## CAR 4:0;3OH

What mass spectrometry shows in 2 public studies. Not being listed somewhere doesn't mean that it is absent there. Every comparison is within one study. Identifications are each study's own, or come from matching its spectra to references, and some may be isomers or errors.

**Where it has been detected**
• blood serum (Mus musculus) | 1 study

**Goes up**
• antimycin and myxothiazol (24 h) vs ethanol vehicle, in wild-type cells — human 143B osteosarcoma cells — 10× (n=3)
• antimycin and myxothiazol (24 h) vs ethanol vehicle, in ScURA-expressing cells — human 143B osteosarcoma cells — 25× (n=3)